# dhrs11.S (Dehydrogenase/reductase SDR family member 11), Xenopus laevis [A0A1L8H723]

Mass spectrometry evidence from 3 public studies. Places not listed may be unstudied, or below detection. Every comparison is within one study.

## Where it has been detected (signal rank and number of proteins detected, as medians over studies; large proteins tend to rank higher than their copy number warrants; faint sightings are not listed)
* oocytes; #750 of 5100 (1 study)
* D11 blastomere; #230 of 430 (1 study)
* animal cap blastomeres; #460 of 740 (1 study)

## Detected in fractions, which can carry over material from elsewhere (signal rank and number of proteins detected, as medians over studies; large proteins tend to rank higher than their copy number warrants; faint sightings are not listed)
* D11 blastomere, aspirated subcellular portion; #230 of 1200 (1 study)